# Deferrochelatase (SAOUHSC_00326), Staphylococcus aureus

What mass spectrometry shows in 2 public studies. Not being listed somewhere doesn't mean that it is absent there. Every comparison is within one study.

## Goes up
  ciprofloxacin-sensitive Staphylococcus aureus (strain NCTC 8325 background) | A549 cell infection environment vs TSB medium | 2.7-fold (n=3)
  ciprofloxacin-resistant Staphylococcus aureus (strain NCTC 8325 background) vs ciprofloxacin-sensitive Staphylococcus aureus (strain NCTC 8325 background) | ciprofloxacin-resistant vs ciprofloxacin-sensitive strain, both in TSB medium | 7.1-fold (n=3)

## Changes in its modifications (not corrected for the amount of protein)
  T11 phosphorylation (Q2G130): Staphylococcus aureus cultures exposed to acidic DMEM | stp deletion vs wild type | 5.8-fold lower (n=4)
  T11 phosphorylation (Q2G130): Staphylococcus aureus cultures exposed to acidic DMEM | pknB deletion vs wild type | 3-fold higher (n=4)